Probable proline--tRNA ligase, mitochondrial (Pars2), Mus musculus [Q8CFI5]

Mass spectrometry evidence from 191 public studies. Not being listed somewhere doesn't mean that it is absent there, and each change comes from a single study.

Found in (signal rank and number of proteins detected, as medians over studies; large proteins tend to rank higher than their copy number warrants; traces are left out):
* cardiomyocytes	rank 2000 of 5800 (2 studies, 1700 to 2400)
* IMG microglial cells	rank 2400 of 7700 (2 studies, 1300 to 3600)
* B cells	rank 2500 of 6800 (2 studies, 1600 to 3400)
* hepatoma cells	rank 2800 of 8600 (1 study)
* nucleus accumbens	rank 2400 of 5400 (1 study)
* midbrain	rank 2400 of 5100 (1 study)
* KP-1 cells	rank 2100 of 3600 (1 study)
* muscle	rank 2100 of 3500 (1 study)
* brown adipose tissue	rank 2600 of 5300 (6 studies, 2300 to 3100)
* hippocampal neurons	rank 3300 of 8000 (1 study)
* right ventricle	rank 2600 of 4900 (3 studies, 2000 to 3200)
* heart	rank 2600 of 4700 (14 studies, middle half 2200 to 3000)
* diaphragm	rank 2900 of 6100 (1 study)
* CD4+ T cells	rank 3200 of 7100 (3 studies, 2500 to 4700)
* left ventricle	rank 2600 of 4800 (5 studies, 1400 to 3000)
* muscle-tendon junction	rank 2300 of 3400 (1 study)
* skeletal muscle	rank 2300 of 3600 (3 studies, 2200 to 3300)
* spleen B cells	rank 3000 of 5900 (2 studies)
* hepatocytes	rank 3300 of 7100 (2 studies, 2500 to 4100)
* KPK cells	rank 2400 of 3700 (1 study)
* heart left ventricle	rank 2800 of 5000 (3 studies, 2600 to 3000)
* soleus muscle	rank 2900 of 5000 (3 studies, 2100 to 2900)
* naive CD4+ T cells	rank 2700 of 4200 (2 studies, 2300 to 3000)
* N9 microglia	rank 3300 of 6300 (1 study)
* lymph node T cells	rank 3500 of 7000 (1 study)
* large intestine	rank 3600 of 7300 (1 study)
* brain endothelial cells	rank 3600 of 7200 (1 study)
* BV-2 cells	rank 3900 of 8100 (1 study)
* dentate gyrus	rank 2900 of 4700 (1 study)
* kidney tubules	rank 3400 of 6100 (2 studies, 2900 to 3800)
* gastric epithelial cells	rank 2900 of 4400 (1 study)
* liver	rank 3500 of 6100 (28 studies, middle half 2800 to 4100)
* kidney	rank 3400 of 5900 (13 studies, middle half 3100 to 3700)
* colon epithelial cells	rank 3800 of 6800 (3 studies, 2200 to 4200)
* marginal zone B cells	rank 3200 of 4900 (1 study)
* splenic marginal zone B cells	rank 3200 of 4900 (1 study)
* intestinal epithelial cells	rank 4000 of 7300 (1 study)
* pancreatic islets	rank 4300 of 8500 (2 studies, 3200 to 5400)
* brain	rank 3800 of 6600 (15 studies, middle half 3300 to 4300)
* striatum	rank 3500 of 5700 (3 studies, 2000 to 3700)
* activated B cells	rank 4200 of 7800 (2 studies, 3800 to 4500)
* blood progenitor cells	rank 4300 of 8300 (1 study)
* hippocampus	rank 3800 of 6400 (10 studies, middle half 3500 to 4600)
* bone marrow inflammatory monocytes	rank 3900 of 6700 (1 study)
* stomach	rank 4100 of 7400 (2 studies, 3500 to 4700)
* cerebral cortex	rank 4000 of 7000 (4 studies, 3400 to 5000)
* prefrontal cortex	rank 3900 of 6400 (1 study)
* adipose tissue	rank 3900 of 6500 (1 study)
* cerebellum	rank 4100 of 7000 (2 studies, 3600 to 4600)
* fibroblasts	rank 4400 of 7900 (1 study)
* small intestine	rank 3800 of 6000 (2 studies, 3600 to 4100)
* colon epithelium (Mus musculus with Citrobacter rodentium)	rank 4000 of 6300 (1 study)
* subcutaneous adipose tissue	rank 4700 of 8700 (1 study)
* thalamus	rank 4700 of 8800 (1 study)
* Th2 cells	rank 4300 of 7200 (2 studies, 4200 to 4400)
* cortical neurons	rank 4700 of 8600 (1 study)
* embryonic stem cells	rank 3800 of 5700 (5 studies, 1700 to 4000)
* visceral adipose tissue	rank 4800 of 8700 (1 study)
* forebrain	rank 4500 of 7600 (1 study)
* thoracic aorta	rank 4600 of 7900 (1 study)
* hematopoietic progenitor cells	rank 4200 of 6600 (1 study)
* immortalized bone marrow-derived macrophages	rank 4100 of 6300 (1 study)
* γδT17 cells	rank 4100 of 6100 (1 study)
* CD8+ T cells	rank 4400 of 6900 (5 studies, 3600 to 4600)
* splenic red pulp macrophages	rank 4300 of 6400 (1 study)
* gonadal adipose tissue	rank 4300 of 6400 (1 study)
* kidney glomerulus	rank 5000 of 8800 (1 study)
* colon	rank 5200 of 9400 (2 studies, 4800 to 5600)
* glomerulus	rank 4300 of 6300 (3 studies, 4200 to 4800)
* bone marrow	rank 4800 of 7600 (2 studies, 4300 to 5300)
* glomeruli	rank 5400 of 9700 (1 study)
* retina	rank 4800 of 7300 (1 study)
* neuroblastoma tumor	rank 5200 of 8200 (2 studies, 4400 to 6000)
* ovary	rank 5100 of 7900 (1 study)
* lung	rank 5600 of 9400 (2 studies, 5400 to 5900)
* Hepa 1-6 cells	rank 5100 of 7800 (1 study)
* thymus	rank 5200 of 7900 (2 studies, 5100 to 5400)
* anterior presomitic mesoderm	rank 5300 of 7800 (1 study)
* embryonic fibroblasts	rank 5400 of 8200 (3 studies, 4200 to 6100)
* somites	rank 5500 of 7800 (1 study)
* spleen	rank 5600 of 8300 (5 studies, 4400 to 6200)
* primary neurons	rank 6400 of 9200 (1 study)

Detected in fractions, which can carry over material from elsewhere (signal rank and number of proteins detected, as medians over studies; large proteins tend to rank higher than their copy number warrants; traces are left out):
* heart, mitochondria	rank 700 of 3000 (1 study)
* brown adipose tissue, mitochondria	rank 1100 of 4300 (1 study)

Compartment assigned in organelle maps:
* mitochondrion	cortical neurons, E14TG2a cells

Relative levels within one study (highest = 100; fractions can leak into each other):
* left ventricle 100, right ventricle 75, left atrium 47, right atrium 39
* kidney 100, spleen 24, thymus 19
* BV-2 cells 100, microglia 18, cultured microglia 6
* heart 100, brain 54, skeletal muscle 53, kidney 41, down to subcutaneous white adipose tissue 19
* dorsal spinal cord 100, paw skin 16, dorsal root ganglion 14, sciatic nerve 10

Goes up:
* mouse Ba/F3 cells expressing FLT3-ITD with the insertion in the juxtamembrane domain | quizartinib (24 h) vs untreated | 1.5x (n=4)
* single pre-implantation mouse embryos | FOXO inhibitor vs none, both with L-carnitine under mTOR inhibitor for 5 days | 1.7x (n=5)
* brain of C57BL/6J mice | 4 weeks vs 1 week of age | 1.9x (n=9)
* mouse embryonic fibroblasts and early iPSC colonies during reprogramming with Yamanaka factors | CYLD-deficient vs wild-type, day 4 of reprogramming | 2.5x (n=3)
* gastrocnemius muscle of adult male mice | COX10 knockout vs wild type | 2x (n=3)
* ultrapure mitochondria isolated from hearts of 17-week-old mice | Ssbp1 knockout vs control | 1.4x (n=5)
* hippocampus of adult mice | type 2 diabetes (DMSO vehicle) vs healthy control | 2.3x (n=4)
* kidney of C57BL/6J mice | 4 weeks vs 1 week of age | 1.7x (n=10)
* mitochondria isolated from liver of adult C3H/HeJ mice | DEN-induced tumor vs saline-treated liver | 2.5x (n=8)
* subcutaneous white adipose tissue of male C57BL/6J mice | cold (5 °C) vs thermoneutral (30 °C), 3 weeks | 2x (n=5)

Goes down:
* sorted CD45-intermediate B220-intermediate IgM-negative pro- and pre-B cell precursors from bone marrow of mice | leukemia with heterozygous mutant IL7R vs control pro/pre-B cells | 1.6x (n=3)
* EpCAM+ colonic epithelial cells sorted from distal colon of C57BL/6 mice | wild-type C. rodentium-attached cells (6 dpi) vs uninfected | 1.7x (n=3)
* EpCAM+ colonic epithelial cells sorted from distal colon of C57BL/6 mice | CRM12 C. rodentium-attached cells (6 dpi) vs uninfected | 1.4x (n=3)
* corpus callosum of mice | lysolecithin lesion at 7 dpi vs no injection | quantified only in 0 dpi control (n=4)
* in vitro activated cytotoxic T lymphocytes from mouse, maintained in IL-2 | Usp30 knockout vs wild type, IL-2 maintained | 7.5x (n=4)
* in vitro activated cytotoxic T lymphocytes from mouse, maintained in IL-2 | Usp30 knockout vs wild type, both restimulated with anti-CD3 for 4.5 h | 3.5x (n=4)
* in vitro activated cytotoxic T lymphocytes from mouse, maintained in IL-2 | Usp30 knockout vs wild type, both restimulated with anti-CD3 for 4.5 h plus cycloheximide | 6.9x (n=4)
* mouse embryonic stem cells (E14TG2a) differentiated towards epiblast-like cells | 24 h of epiblast-like cell induction vs untreated | 1.9x (n=4)
* mouse embryonic stem cells (E14TG2a) differentiated towards epiblast-like cells | 48 h of epiblast-like cell induction vs untreated | 2.1x (n=4)
* mouse embryonic stem cells (E14TG2a) differentiated towards epiblast-like cells | 72 h of epiblast-like cell induction vs untreated | 2.2x (n=4)
* mouse E14Tg2a embryonic stem cells | epiblast-like stem cells (72 h) vs 2iL ground state | quantified only in 2iL ground state (n=3)
* mouse E14Tg2a embryonic stem cells | 2iL to serum/LIF for 1 day vs 2iL | quantified only in 2iL ground state (n=3)
* mouse E14Tg2a embryonic stem cells | 2iL to serum/LIF for 3 days vs 2iL | quantified only in 2iL ground state (n=3)
* liver of C57BL/6J mice | 4 weeks vs 1 week of age | 1.7x (n=10)

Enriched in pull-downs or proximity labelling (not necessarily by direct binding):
* biotin-poly-dG (15-mer) pull-downs from brain lysate of 16-week-old C57BL/6J mice vs biotin-poly-dA (15-mer) pull-downs from brain lysate of 16-week-old C57BL/6J mice | poly-dG pull-down vs poly-dA pull-down | 7.7x (n=2)

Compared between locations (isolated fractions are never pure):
* Mus musculus | dorsal spinal cord vs dorsal root ganglia | 7.2x higher (n=6)
* heart tissue of mice | left atrium vs left ventricle | 2x lower (n=3)
* Mus musculus | Lgr5-high cells vs Lgr5-low cells | 2.3x higher (n=12)
* Mus musculus | liver vs brain | 1.4x lower (n=2)
* Mus musculus | lung vs kidney | quantified only in kidney (n=3)
* heart tissue of mice | right atrium vs right ventricle | 1.9x lower (n=3)